**PTCD2 (Pentatricopeptide repeat domain 2) in Chlorocebus sabaeus**

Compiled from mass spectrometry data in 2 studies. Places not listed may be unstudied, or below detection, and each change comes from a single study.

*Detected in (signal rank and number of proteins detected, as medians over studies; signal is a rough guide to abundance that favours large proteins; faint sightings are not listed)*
* Vero E6 cells: #2200 of 6100 (1 study)
* Vero E6 cells (Chlorocebus sabaeus with Severe acute respiratory syndrome coronavirus 2): #2300 of 6100 (1 study)
* COS-7 cells: #3800 of 7900 (1 study)